I79_017700 (Transcription intermediary factor 1-beta), Cricetulus griseus [G3I2Q7]

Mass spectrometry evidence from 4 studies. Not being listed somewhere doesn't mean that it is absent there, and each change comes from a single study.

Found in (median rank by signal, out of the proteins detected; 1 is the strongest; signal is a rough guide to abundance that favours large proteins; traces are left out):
  CHO-K1GS cells  no. 450 of 4700 (1 study)
  CHO-K1 cells  no. 580 of 4400 (3 studies, 210 to 630)

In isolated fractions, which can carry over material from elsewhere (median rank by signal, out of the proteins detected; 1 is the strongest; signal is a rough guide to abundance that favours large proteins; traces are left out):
  CHO cells, subcellular fractions pooled  no. 850 of 4600 (1 study)

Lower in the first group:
  stationary phase (168 h) vs exponential growth phase (96 h) — non-antibody-producing CHO-K1GS cells grown in shake-flask culture — 2.4-fold (n=4)